## ywsA Uncharacterized protein YwsA in Bacillus subtilis

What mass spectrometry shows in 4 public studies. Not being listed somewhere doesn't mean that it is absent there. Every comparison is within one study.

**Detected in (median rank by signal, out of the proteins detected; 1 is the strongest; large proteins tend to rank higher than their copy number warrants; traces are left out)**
- spores and germinating cells — no. 130 of 1500 (1 study)
- spores — no. 650 of 1500 (2 studies, 290 to 1000)

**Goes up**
- 3% ethanol (60 min) vs untreated, in stressosome deletion strain, in Bacillus subtilis PY79 cells with clean deletion of rsbRA-rsbS and all other stressosome components: quantified only in Deletion ethanol (n=3)
- 3% ethanol (60 min) vs untreated, in rsbRA/rsbS stop-codon strain, in Bacillus subtilis PY79 cells with stop codons in rsbRA and rsbS and deletion of other stressosome components: quantified only in Stop ethanol (n=3)